**Metabolites in whole hearts of streptozotocin-diabetic versus non-diabetic mice after isoproterenol injection**

Mice were made diabetic with streptozotocin, a drug that destroys insulin-producing pancreatic beta cells, five months before the hearts were collected. Under isoflurane anaesthesia, diabetic and non-diabetic mice were injected with isoproterenol, a beta-adrenergic agonist that raises heart rate and contractility. Five minutes later the whole heart was excised, rinsed and flash-frozen, and polar energy metabolites were measured by HILIC LC-MS in negative ion mode.

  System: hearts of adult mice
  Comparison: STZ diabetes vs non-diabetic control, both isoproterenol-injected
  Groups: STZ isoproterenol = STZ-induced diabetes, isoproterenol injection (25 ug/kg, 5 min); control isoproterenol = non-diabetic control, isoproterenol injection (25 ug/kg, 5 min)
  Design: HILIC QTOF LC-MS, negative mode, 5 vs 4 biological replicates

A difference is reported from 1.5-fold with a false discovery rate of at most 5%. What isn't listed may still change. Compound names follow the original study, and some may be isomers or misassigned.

Of 23 compounds compared, 1 was higher and none lower in “STZ isoproterenol” than in “control isoproterenol”.

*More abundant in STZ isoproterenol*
  Fumaric acid [2×]

Fumarate, a citric acid cycle intermediate, was higher in diabetic hearts. Across the whole experiment its rise was largely confined to diabetic hearts given isoproterenol and was small in diabetic hearts given saline, so it may reflect how diabetes and adrenergic stimulation act together rather than diabetes alone.